Title: CTHT_0031530 – N-terminal acetyltransferase-like protein, Chaetomium thermophilum

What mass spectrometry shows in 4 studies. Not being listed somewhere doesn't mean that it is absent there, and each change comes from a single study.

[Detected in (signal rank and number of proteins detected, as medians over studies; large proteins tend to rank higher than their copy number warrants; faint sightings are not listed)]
* cultured cells	#550 of 5000 (1 study)
* mycelium	#880 of 3700 (1 study)

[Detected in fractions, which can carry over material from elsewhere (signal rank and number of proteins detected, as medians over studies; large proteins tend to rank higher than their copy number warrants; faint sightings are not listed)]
* cultured cells, high-molecular-weight SEC fractions	#420 of 3000 (1 study)

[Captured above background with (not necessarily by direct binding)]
* Naa15 pull-down vs untagged wild-type control [IgG-Sepharose TAP pull-outs from mycelium of Chaetomium thermophilum]: 31x (n=3)